# HNRNPA2B1 Heterogeneous nuclear ribonucleoprotein A2/B1 in Chlorocebus sabaeus [A0A0D9RNX3]

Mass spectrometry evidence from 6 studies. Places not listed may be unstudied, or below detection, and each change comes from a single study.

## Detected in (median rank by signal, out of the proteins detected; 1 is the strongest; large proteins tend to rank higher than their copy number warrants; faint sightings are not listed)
- COS-7 cells	no. 82 of 7900 (1 study)
- Vero E6 cells	no. 340 of 5100 (2 studies, 230 to 450)
- Vero E6 cells (Chlorocebus sabaeus with Severe acute respiratory syndrome coronavirus 2)	no. 410 of 4300 (5 studies, 26 to 470)